Rattus norvegicus Trinucleotide repeat containing adaptor 6B (Tnrc6b)

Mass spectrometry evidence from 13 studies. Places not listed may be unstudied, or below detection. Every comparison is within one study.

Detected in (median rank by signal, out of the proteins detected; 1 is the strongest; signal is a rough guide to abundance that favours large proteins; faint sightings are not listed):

• cardiomyocytes; no. 2100 of 5500 (1 study)
• bone marrow mesenchymal stromal cells; no. 3300 of 7300 (1 study)
• INS-1E cells; no. 4000 of 10000 (1 study)
• primitive heart tube; no. 3300 of 7100 (1 study)
• heart; no. 2700 of 4400 (2 studies, 1200 to 4100)
• heart primordium; no. 4000 of 7200 (1 study)
• hippocampus; no. 4600 of 8500 (2 studies, 3700 to 5500)
• spinal cord; no. 4200 of 7100 (1 study)
• NR8383 cells; no. 4100 of 6000 (1 study)
• neurointermediate lobe of pituitary; no. 4600 of 7400 (2 studies, 4400 to 4700)
• cultured neuronal cells; no. 4200 of 6300 (1 study)

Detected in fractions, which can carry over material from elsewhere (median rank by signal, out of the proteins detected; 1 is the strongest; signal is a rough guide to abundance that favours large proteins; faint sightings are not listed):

• INS-1E cells, nucleus; no. 2600 of 9300 (1 study)

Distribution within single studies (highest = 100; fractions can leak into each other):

• fractions of INS-1E cells: nucleus 100, whole 54, membranes 41, cytoplasm 35

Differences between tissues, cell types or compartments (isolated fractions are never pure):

• Rattus norvegicus INS-1E cells | cytoplasm vs total lysate | 1.9× lower (n=3)
• Rattus norvegicus INS-1E cells | nucleus vs total lysate | 1.8× higher (n=3)